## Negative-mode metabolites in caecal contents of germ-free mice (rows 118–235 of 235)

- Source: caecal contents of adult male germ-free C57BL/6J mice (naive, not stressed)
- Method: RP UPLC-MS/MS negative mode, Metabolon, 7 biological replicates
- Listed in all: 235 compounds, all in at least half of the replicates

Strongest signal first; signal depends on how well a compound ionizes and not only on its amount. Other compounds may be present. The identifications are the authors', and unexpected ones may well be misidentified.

118. 4-Hydroxycinnamic acid sulfate
119. LPC 16:0 (tentative)
120. N-Acetyltaurine
121. 3-Deoxy-D-manno-octulosonic acid
122. Tartronic acid
123. LPA 18:0
124. 4-Hydroxyphenylpyruvic acid
125. N-Acetyl-beta-glucosaminylamine
126. gamma-Glutamylleucine
127. Inositol pentakisphosphate
128. 2'-Deoxyuridine
129. LPA 18:1: detected in 5 of 7
130. Folic acid
131. Isovaleric acid
132. 3-Hydroxybehenic acid (tentative)
133. Indole-3-carboxaldehyde
134. Valeric acid
135. MG 16:0;O (tentative)
136. Daidzin
137. N-Acetylpyrraline
138. beta-Muricholic acid
139. N-Acetyltryptophan
140. beta-Citrylglutamic acid
141. Phenylpyruvic acid
142. N6-Succinyladenosine
143. 4-Hydroxyphenylacetic acid sulfate
144. Isoleucylglycine
145. 4-Hydroxyhippuric acid
146. 8-Hydroxyoctanoic acid
147. N-Acetylphenylalanine
148. N-Acetylvaline
149. 3-Hydroxytetradecanoic acid
150. 3-Hydroxysebacic acid
151. Chenodeoxycholic acid sulfate
152. N6-Carbamoylthreonyladenosine
153. 4-Hydroxybenzaldehyde: detected in 6 of 7
154. FA 12:1;DC (tentative)
155. Chlorogenic acid
156. N-Acetylisoleucine
157. FA 12:2 (tentative)
158. 5,6-Dihydrouridine
159. FA 12:1
160. Isovalerylglycine
161. FA 10:1 (tentative)
162. gamma-Glutamylisoleucine (tentative)
163. Vanillic alcohol sulfate
164. Valerylglycine
165. Cholic acid sulfate
166. N-Linoleoylglycine
167. 4-Chlorobenzoic acid
168. N-Formylphenylalanine
169. Sinapic acid
170. Isobutyrylglycine
171. LPI 18:2 (tentative): detected in 6 of 7
172. 2'-O-Methyluridine
173. N-Acetylleucine
174. FA 16:1;DC (tentative)
175. N-Formylmethionine
176. 4-Hydroxycinnamic acid
177. N-Acetyltyrosine
178. Docosanedioic acid
179. N-delta-Acetylornithine
180. Syringic acid
181. Xanthosine
182. Undecanedioic acid
183. N-Linoleoyltaurine (tentative)
184. FA 22:3 (tentative): detected in 6 of 7
185. Inositol trisphosphate
186. Tyrosylglycine
187. 7alpha-Hydroxy-3-oxo-4-cholestenoic acid
188. 3-Hydroxydecanoic acid
189. 3-Hydroxystearic acid: detected in 4 of 7
190. Leucylglycine
191. 3-Indoleglyoxylic acid
192. Dodecanedioic acid
193. Diosmin
194. Hexadecanedioic acid
195. N-Palmitoylglycine
196. LPG 18:0
197. MGMG 16:0 (tentative)
198. 2-Methylcitric acid or Homocitric acid: detected in 5 of 7
199. Equol sulfate
200. 2-Oxindole-3-acetic acid
201. FA 16:3: detected in 5 of 7
202. LPG 18:2 (tentative)
203. 3-Hydroxydodecanoic acid
204. 3-Hydroxyoctanoic acid
205. 1,5-Anhydroglucitol: detected in 6 of 7
206. Vanillactic acid
207. Kynurenic acid
208. Thymine
209. cAMP
210. LPE 20:4 (tentative)
211. 3-Hydroxydodecanedioic acid (tentative)
212. FA 10:1
213. 3-Hydroxypyridine sulfate
214. 3,4-Dihydroxybenzoic acid: detected in 4 of 7
215. MG 14:0: detected in 4 of 7
216. alpha-CEHC glucuronide (tentative)
217. Biopterin
218. Ethyl alpha-glucopyranoside: detected in 4 of 7
219. Ethyl beta-glucopyranoside: detected in 6 of 7
220. 2-Hydroxydecanoic acid: detected in 6 of 7
221. 5-Methyluridine
222. Vanillic acid: detected in 5 of 7
223. N-Acetylaspartylglutamic acid
224. Apigenin: detected in 5 of 7
225. Tetradecanedioic acid: detected in 6 of 7
226. Indoleacetylglycine
227. Indoleacetic acid
228. Octadecadienedioic acid (tentative): detected in 5 of 7
229. Eicosanedioic acid: detected in 6 of 7
230. Indolelactic acid
231. LPS 16:0 (tentative): detected in 4 of 7
232. Dihydroferulic acid sulfate: detected in 6 of 7
233. 1-Carboxyethylphenylalanine: detected in 6 of 7
234. 4-Acetylphenol sulfate: detected in 6 of 7
235. Indole-3-carboxylic acid: detected in 4 of 7